## Ubiquinol-cytochrome c reductase core protein 2 (UQCRC2) in Equus caballus

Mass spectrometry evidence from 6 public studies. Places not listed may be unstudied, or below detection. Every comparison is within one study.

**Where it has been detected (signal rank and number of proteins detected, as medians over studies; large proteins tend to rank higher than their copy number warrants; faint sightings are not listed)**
right ventricle: rank 30 of 4600 (1 study)
left atrium: rank 88 of 3100 (3 studies, 40 to 220)
left ventricle: rank 110 of 3600 (2 studies, 23 to 190)
right atrium: rank 130 of 3900 (2 studies, 40 to 210)
myofibroblasts: rank 740 of 3200 (1 study)
common digital extensor tendon: rank 840 of 3800 (1 study)
superficial digital flexor tendon: rank 910 of 4600 (1 study)
deep digital flexor tendon: rank 1000 of 3900 (1 study)
articular cartilage: rank 2100 of 3000 (1 study)